FAM3C Protein FAM3C in Equus caballus [F6USP0]

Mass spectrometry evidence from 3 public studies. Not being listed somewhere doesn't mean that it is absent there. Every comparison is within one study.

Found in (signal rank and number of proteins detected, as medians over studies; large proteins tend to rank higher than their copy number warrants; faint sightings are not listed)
* superficial digital flexor tendon — rank 1700 of 4600 (1 study)
* myofibroblasts — rank 1600 of 3200 (1 study)
* articular cartilage — rank 1600 of 3000 (1 study)
* deep digital flexor tendon — rank 1900 of 3900 (1 study)
* common digital extensor tendon — rank 2100 of 3800 (1 study)